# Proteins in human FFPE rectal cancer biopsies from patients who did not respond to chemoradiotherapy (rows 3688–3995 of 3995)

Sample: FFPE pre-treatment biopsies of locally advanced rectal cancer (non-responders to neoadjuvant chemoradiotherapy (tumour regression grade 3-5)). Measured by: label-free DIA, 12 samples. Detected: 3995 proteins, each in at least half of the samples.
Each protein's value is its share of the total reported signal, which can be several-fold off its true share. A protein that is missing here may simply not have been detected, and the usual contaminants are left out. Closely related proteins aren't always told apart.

RBM15: 4.9 ppm, seen in 10 of 12; SEC62: 4.9 ppm, seen in 10 of 12; CCDC22: 4.8 ppm, seen in 7 of 12; ADA: 4.8 ppm, seen in 11 of 12; CDC73: 4.8 ppm, seen in 9 of 12; BST2: 4.8 ppm, seen in 9 of 12; SNX18: 4.8 ppm, seen in 7 of 12; MARS2: 4.8 ppm, seen in 10 of 12; CLEC11A: 4.8 ppm, seen in 9 of 12; TMPRSS11D: 4.8 ppm, seen in 9 of 12; TJP1: 4.8 ppm; AP1S2: 4.7 ppm, seen in 7 of 12; PANK2: 4.7 ppm, seen in 8 of 12; AFM: 4.7 ppm, seen in 8 of 12.
PCTP: 4.7 ppm, seen in 10 of 12; MYO1E: 4.7 ppm, seen in 9 of 12; RCC1L: 4.7 ppm, seen in 7 of 12; DPH2: 4.7 ppm, seen in 9 of 12; POLR2A: 4.7 ppm, seen in 9 of 12; FCGR2A/FCGR2C: 4.7 ppm, seen in 9 of 12; UCKL1: 4.7 ppm, seen in 8 of 12; CFH: 4.7 ppm, seen in 9 of 12; SIRT5: 4.7 ppm, seen in 9 of 12; FECH: 4.6 ppm, seen in 6 of 12; SPTLC2: 4.6 ppm, seen in 7 of 12; TPP2: 4.6 ppm, seen in 11 of 12; CRNKL1: 4.6 ppm, seen in 9 of 12; EPB41: 4.6 ppm, seen in 11 of 12.
MPI: 4.6 ppm, seen in 9 of 12; BOP1: 4.6 ppm, seen in 7 of 12; POLR2B: 4.6 ppm, seen in 9 of 12; OGA: 4.6 ppm, seen in 7 of 12; RNF126: 4.6 ppm, seen in 9 of 12; PON3: 4.6 ppm, seen in 9 of 12; PKN1: 4.6 ppm, seen in 10 of 12; PXDN: 4.6 ppm, seen in 10 of 12; MYORG: 4.6 ppm, seen in 8 of 12; SF3B5: 4.5 ppm, seen in 9 of 12; EFL1: 4.5 ppm, seen in 8 of 12; UBE3C: 4.5 ppm, seen in 7 of 12; EPN1: 4.5 ppm, seen in 9 of 12; CELA3A: 4.5 ppm, seen in 6 of 12.
MTREX: 4.5 ppm, seen in 9 of 12; NAA30: 4.5 ppm, seen in 9 of 12; DENND4C: 4.4 ppm, seen in 6 of 12; ZNF598: 4.4 ppm, seen in 8 of 12; VAT1L: 4.4 ppm, seen in 6 of 12; FMR1: 4.4 ppm, seen in 7 of 12; IGFBP2: 4.4 ppm, seen in 11 of 12; GTF2F1: 4.4 ppm, seen in 8 of 12; DUOX2: 4.4 ppm, seen in 8 of 12; STX10: 4.4 ppm, seen in 9 of 12; MUC4: 4.4 ppm, seen in 8 of 12; NOX1: 4.4 ppm, seen in 7 of 12; MYO1F: 4.4 ppm, seen in 6 of 12; NUP205: 4.4 ppm.
EARS2: 4.4 ppm, seen in 10 of 12; FIP1L1: 4.4 ppm, seen in 8 of 12; GRAP2: 4.3 ppm, seen in 11 of 12; C8orf33: 4.3 ppm, seen in 8 of 12; KRT7: 4.3 ppm, seen in 7 of 12; TMEM186: 4.3 ppm, seen in 9 of 12; TNXB: 4.3 ppm, seen in 8 of 12; PTCD1: 4.3 ppm, seen in 8 of 12; PTPRK: 4.3 ppm, seen in 9 of 12; RRP12: 4.3 ppm, seen in 8 of 12; POP7: 4.3 ppm, seen in 8 of 12; APP: 4.3 ppm, seen in 8 of 12; SMPD3: 4.2 ppm, seen in 10 of 12; UBE4A: 4.2 ppm, seen in 8 of 12.
KCNAB2: 4.2 ppm, seen in 10 of 12; NELFA: 4.2 ppm, seen in 9 of 12; MGAT2: 4.2 ppm, seen in 8 of 12; SZRD1: 4.2 ppm, seen in 11 of 12; RNF213: 4.2 ppm, seen in 7 of 12; ALOX15: 4.2 ppm, seen in 8 of 12; CCDC6: 4.1 ppm, seen in 8 of 12; ARAF: 4.1 ppm, seen in 7 of 12; GFER: 4.1 ppm, seen in 8 of 12; CDH13: 4.1 ppm, seen in 10 of 12; PPP1R9B: 4.1 ppm, seen in 9 of 12; SFT2D3: 4.1 ppm, seen in 7 of 12; C8B: 4.1 ppm, seen in 9 of 12; CNPY3: 4.1 ppm, seen in 8 of 12.
C8A: 4.1 ppm, seen in 9 of 12; MUC5AC: 4.1 ppm, seen in 6 of 12; YTHDC1: 4.1 ppm, seen in 9 of 12; TGFB1I1: 4.1 ppm, seen in 6 of 12; TOE1: 4 ppm, seen in 8 of 12; CAPN9: 4 ppm, seen in 6 of 12; EXOC4: 4 ppm, seen in 8 of 12; DCTN1: 4 ppm, seen in 10 of 12; TMA16: 4 ppm, seen in 8 of 12; APOC1: 4 ppm, seen in 10 of 12; NRBP1: 4 ppm, seen in 9 of 12; RFC3: 4 ppm, seen in 9 of 12; XPNPEP2: 4 ppm, seen in 6 of 12; ABCC3: 3.9 ppm, seen in 7 of 12.
MYO18A: 3.9 ppm, seen in 7 of 12; KDSR: 3.9 ppm, seen in 8 of 12; TOMM40L: 3.9 ppm, seen in 11 of 12; ITPR3: 3.9 ppm, seen in 8 of 12; HDGFL2: 3.9 ppm, seen in 9 of 12; BACE2: 3.9 ppm, seen in 9 of 12; NTMT1: 3.9 ppm, seen in 9 of 12; SCAF4: 3.8 ppm, seen in 10 of 12; RBKS: 3.8 ppm, seen in 11 of 12; COG6: 3.8 ppm, seen in 9 of 12; APLP2: 3.8 ppm, seen in 8 of 12; COG8: 3.8 ppm, seen in 8 of 12; SLTM: 3.8 ppm, seen in 10 of 12; MINPP1: 3.8 ppm, seen in 9 of 12.
NELFCD: 3.8 ppm, seen in 7 of 12; ITGB3: 3.8 ppm, seen in 10 of 12; RUFY1: 3.8 ppm, seen in 8 of 12; EIF2D: 3.8 ppm, seen in 7 of 12; CSTF3: 3.7 ppm, seen in 9 of 12; RETREG3: 3.7 ppm, seen in 9 of 12; MMS19: 3.7 ppm, seen in 9 of 12; PSME4: 3.7 ppm, seen in 8 of 12; TRIP4: 3.7 ppm, seen in 7 of 12; GPHN: 3.7 ppm, seen in 7 of 12; EPS8L1: 3.7 ppm, seen in 9 of 12; CGREF1: 3.7 ppm, seen in 8 of 12; TRIOBP: 3.7 ppm, seen in 8 of 12; CRP: 3.7 ppm, seen in 9 of 12.
RPL26L1: 3.7 ppm, seen in 9 of 12; ZG16B: 3.7 ppm, seen in 8 of 12; RASSF2: 3.7 ppm, seen in 6 of 12; ABO: 3.6 ppm, seen in 6 of 12; PPP6R3: 3.6 ppm, seen in 8 of 12; METTL13: 3.6 ppm, seen in 9 of 12; BCCIP: 3.6 ppm, seen in 8 of 12; RENBP: 3.6 ppm, seen in 8 of 12; CSPG4: 3.6 ppm, seen in 8 of 12; COPG2: 3.6 ppm, seen in 9 of 12; PTRH1: 3.6 ppm, seen in 8 of 12; GPAA1: 3.6 ppm, seen in 9 of 12; TRIM25: 3.6 ppm, seen in 9 of 12; CNNM4: 3.5 ppm, seen in 6 of 12.
CUL5: 3.5 ppm, seen in 8 of 12; UBE2S: 3.5 ppm, seen in 9 of 12; STS: 3.5 ppm, seen in 7 of 12; NHERF2: 3.5 ppm, seen in 10 of 12; TBCD: 3.5 ppm, seen in 8 of 12; TIMM10B: 3.5 ppm, seen in 11 of 12; NUFIP2: 3.5 ppm, seen in 7 of 12; CA9: 3.5 ppm, seen in 6 of 12; NADSYN1: 3.4 ppm, seen in 9 of 12; DDX50/DDX21: 3.4 ppm, seen in 6 of 12; SH3YL1: 3.4 ppm, seen in 9 of 12; UBE2J1: 3.4 ppm, seen in 10 of 12; SORT1: 3.4 ppm, seen in 8 of 12; RAB43: 3.4 ppm, seen in 9 of 12.
MIA3: 3.4 ppm, seen in 9 of 12; RFK: 3.4 ppm, seen in 6 of 12; MACF1: 3.3 ppm, seen in 7 of 12; RBM12B: 3.3 ppm, seen in 9 of 12; POLD2: 3.3 ppm, seen in 9 of 12; ENGASE: 3.3 ppm, seen in 7 of 12; GATAD2B: 3.3 ppm, seen in 8 of 12; LRRFIP1: 3.3 ppm, seen in 9 of 12; INTS7: 3.3 ppm, seen in 8 of 12; AP1G2: 3.2 ppm, seen in 9 of 12; CUL4A: 3.2 ppm, seen in 9 of 12; EOGT: 3.2 ppm, seen in 8 of 12; ITGA11: 3.2 ppm, seen in 8 of 12; PLIN2: 3.2 ppm, seen in 8 of 12.
SERPINE2: 3.1 ppm, seen in 9 of 12; ASH2L: 3.1 ppm, seen in 9 of 12; PTRH2: 3.1 ppm, seen in 11 of 12; CSNK1D: 3.1 ppm, seen in 8 of 12; NOXO1: 3.1 ppm, seen in 6 of 12; SAA1: 3.1 ppm, seen in 8 of 12; NCCRP1: 3.1 ppm, seen in 6 of 12; EFNA1: 3.1 ppm, seen in 9 of 12; MRC2: 3.1 ppm, seen in 6 of 12; GATAD2A: 3.1 ppm, seen in 8 of 12; TRIM2: 3.1 ppm, seen in 9 of 12; TUBB1: 3 ppm, seen in 6 of 12; SARG: 3 ppm, seen in 6 of 12; ELF3: 3 ppm, seen in 8 of 12.
FAM114A1: 3 ppm, seen in 8 of 12; MON2: 3 ppm, seen in 8 of 12; DDB2: 3 ppm, seen in 7 of 12; RBBP7: 2.9 ppm, seen in 9 of 12; DHX29: 2.9 ppm, seen in 9 of 12; MTRES1: 2.9 ppm, seen in 8 of 12; STAU2: 2.9 ppm, seen in 8 of 12; SEC24B: 2.9 ppm, seen in 9 of 12; PRRC2C: 2.9 ppm, seen in 8 of 12; CNOT6L: 2.8 ppm, seen in 7 of 12; PPP2R5E: 2.8 ppm, seen in 7 of 12; NDUFAF1: 2.8 ppm, seen in 8 of 12; PKN2: 2.8 ppm, seen in 6 of 12; STXBP1: 2.8 ppm, seen in 8 of 12.
LRP10: 2.8 ppm, seen in 7 of 12; SCARB1: 2.8 ppm, seen in 7 of 12; CUL2: 2.8 ppm, seen in 7 of 12; FAM169A: 2.8 ppm, seen in 6 of 12; PTPN9: 2.7 ppm, seen in 8 of 12; SDHC: 2.7 ppm, seen in 7 of 12; B3GALT5: 2.7 ppm, seen in 8 of 12; GIT2: 2.7 ppm, seen in 9 of 12; MYO7B: 2.7 ppm, seen in 7 of 12; AQR: 2.7 ppm, seen in 7 of 12; NIFK: 2.7 ppm, seen in 6 of 12; PIR: 2.7 ppm, seen in 8 of 12; CBX5: 2.7 ppm, seen in 6 of 12; ANKZF1: 2.6 ppm, seen in 8 of 12.
PPP4R3A: 2.6 ppm, seen in 10 of 12; ARAP1: 2.5 ppm, seen in 7 of 12; ABAT: 2.5 ppm, seen in 6 of 12; DDX54: 2.5 ppm, seen in 8 of 12; SPATA20: 2.5 ppm, seen in 7 of 12; EXOC3: 2.5 ppm, seen in 8 of 12; FLOT2: 2.4 ppm, seen in 7 of 12; NOLC1: 2.4 ppm, seen in 6 of 12; ARHGAP25: 2.4 ppm, seen in 7 of 12; MAP2K6: 2.4 ppm, seen in 7 of 12; POP1: 2.4 ppm, seen in 6 of 12; YAP1: 2.4 ppm, seen in 6 of 12; TCF25: 2.4 ppm, seen in 9 of 12; AKR1C2: 2.4 ppm, seen in 7 of 12.
PARP10: 2.3 ppm, seen in 6 of 12; SASH3: 2.3 ppm, seen in 7 of 12; BAD: 2.3 ppm, seen in 9 of 12; NT5DC1: 2.3 ppm, seen in 7 of 12; PPP4R1: 2.3 ppm, seen in 8 of 12; CD36: 2.2 ppm, seen in 7 of 12; SEC16A: 2.2 ppm, seen in 7 of 12; BHLHA15: 2.1 ppm, seen in 7 of 12; ITM2C: 2.1 ppm, seen in 7 of 12; PDK2: 2.1 ppm, seen in 6 of 12; CD248: 2.1 ppm, seen in 9 of 12; SH3PXD2B: 2.1 ppm, seen in 8 of 12; ARHGAP27: 2.1 ppm, seen in 7 of 12; UBR5: 2 ppm, seen in 8 of 12.
METTL16: 2 ppm, seen in 7 of 12; PACS1: 2 ppm, seen in 9 of 12; BRCC3: 2 ppm, seen in 9 of 12; BCL10: 2 ppm, seen in 7 of 12; DCAF8: 2 ppm, seen in 8 of 12; ALOX5: 2 ppm, seen in 7 of 12; SLC35B2: 2 ppm, seen in 7 of 12; EXOG: 1.9 ppm, seen in 10 of 12; TNFRSF6B: 1.9 ppm, seen in 6 of 12; COL7A1: 1.9 ppm, seen in 6 of 12; PLCG2: 1.9 ppm, seen in 8 of 12; STAG2: 1.9 ppm, seen in 8 of 12; DEF6: 1.9 ppm, seen in 7 of 12; MAN1B1: 1.9 ppm, seen in 7 of 12.
AGFG2: 1.9 ppm, seen in 7 of 12; TRMT1: 1.9 ppm, seen in 7 of 12; PPP1R8: 1.8 ppm, seen in 7 of 12; MEAK7: 1.8 ppm, seen in 8 of 12; MORF4L2: 1.8 ppm, seen in 7 of 12; HKDC1: 1.8 ppm, seen in 6 of 12; POP5: 1.8 ppm, seen in 6 of 12; MARCHF5: 1.8 ppm, seen in 6 of 12; MAN2C1: 1.8 ppm, seen in 8 of 12; PTK6: 1.8 ppm, seen in 8 of 12; IFNGR1: 1.7 ppm, seen in 7 of 12; RAB2B: 1.7 ppm, seen in 9 of 12; HTRA1: 1.7 ppm, seen in 7 of 12; FKBP10: 1.7 ppm, seen in 7 of 12.
BSDC1: 1.7 ppm, seen in 7 of 12; MTERF4: 1.7 ppm, seen in 6 of 12; CAMSAP3: 1.7 ppm, seen in 7 of 12; CAMK1D: 1.7 ppm, seen in 7 of 12; THAP4: 1.7 ppm, seen in 7 of 12; MCMBP: 1.6 ppm, seen in 7 of 12; STAP2: 1.6 ppm, seen in 7 of 12; DYM: 1.6 ppm, seen in 7 of 12; ERLEC1: 1.6 ppm, seen in 8 of 12; RPUSD2: 1.6 ppm, seen in 8 of 12; TOP2A: 1.5 ppm, seen in 6 of 12; PTX3: 1.5 ppm, seen in 7 of 12; MALSU1: 1.5 ppm, seen in 6 of 12; UBAP2: 1.5 ppm, seen in 7 of 12.
RPS6KB2: 1.5 ppm, seen in 8 of 12; PCSK1: 1.4 ppm, seen in 6 of 12; ELOVL1: 1.4 ppm, seen in 6 of 12; HSPA12A: 1.4 ppm, seen in 6 of 12; MICU1: 1.3 ppm, seen in 6 of 12; CDA: 1.3 ppm, seen in 7 of 12; SERPINB10: 1.3 ppm, seen in 6 of 12; IGLV3-9/IGLV3-21: 1.3 ppm, seen in 7 of 12; FARP1: 1.3 ppm, seen in 6 of 12; CFHR1: 1.3 ppm, seen in 8 of 12; NFKB1: 1.2 ppm, seen in 7 of 12; MTERF3: 1.2 ppm, seen in 6 of 12; DHRSX: 1.2 ppm, seen in 8 of 12; SATB2: 1.2 ppm, seen in 6 of 12.
MTG2: 1.1 ppm, seen in 7 of 12; CD276: 1.1 ppm, seen in 6 of 12; THAP11: 1.1 ppm, seen in 7 of 12; USP47: 1.1 ppm, seen in 7 of 12; ANKRD13A: 1.1 ppm, seen in 7 of 12; COMP: 0.98 ppm, seen in 6 of 12; AKAP8: 0.92 ppm, seen in 7 of 12; GABPA: 0.88 ppm, seen in 7 of 12; ALPL: 0.88 ppm, seen in 7 of 12; GSDMA: 0.74 ppm, seen in 6 of 12; APBB1IP: 0.67 ppm, seen in 6 of 12; SHOC2: 0.64 ppm, seen in 6 of 12; YTHDF1: 0.62 ppm, seen in 6 of 12; TGOLN2: 0.48 ppm, seen in 6 of 12.